Emsy EMSY transcriptional repressor, BRCA2 interacting in Rattus norvegicus [D4AC97]

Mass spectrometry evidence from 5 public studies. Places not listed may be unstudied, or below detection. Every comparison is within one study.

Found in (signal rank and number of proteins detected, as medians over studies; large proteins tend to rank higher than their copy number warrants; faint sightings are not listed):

heart primordium | #3600 of 7200 (1 study)
INS-1 cells | #3100 of 4600 (1 study)
primitive heart tube | #4500 of 7100 (1 study)
neurointermediate lobe of pituitary | #4700 of 7800 (1 study)
INS-1E cells | #5500 of 10000 (1 study)

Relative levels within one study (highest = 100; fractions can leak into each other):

fractions of INS-1E cells: membranes 100, whole 33, nucleus 22, cytoplasm 10

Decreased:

NHE6 knockout vs wild type, in hippocampus of 8.5-month-old male rats: 1.4× (n=7)

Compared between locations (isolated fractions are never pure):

cytoplasm vs total lysate, in Rattus norvegicus INS-1E cells: 5.1× lower (n=3)
membrane fraction vs total lysate, in Rattus norvegicus INS-1E cells: 2.4× higher (n=3)